Title: Cryptococcus neoformans CNAG_01170 Small subunit ribosomal protein S17

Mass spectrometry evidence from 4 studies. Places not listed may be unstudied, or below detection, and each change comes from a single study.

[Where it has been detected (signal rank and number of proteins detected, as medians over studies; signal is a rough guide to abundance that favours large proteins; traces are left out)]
- cultured cells	rank 120 of 2700 (3 studies, 95 to 180)

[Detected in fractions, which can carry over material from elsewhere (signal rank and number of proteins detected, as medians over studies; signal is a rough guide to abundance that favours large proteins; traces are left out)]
- cultured cells, cytoplasm	rank 200 of 820 (1 study)

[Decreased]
- Cryptococcus neoformans KN99 cells | DMEM at 37°C and 5% CO2 vs YPD at 30°C, wild type | 3.8-fold (n=4)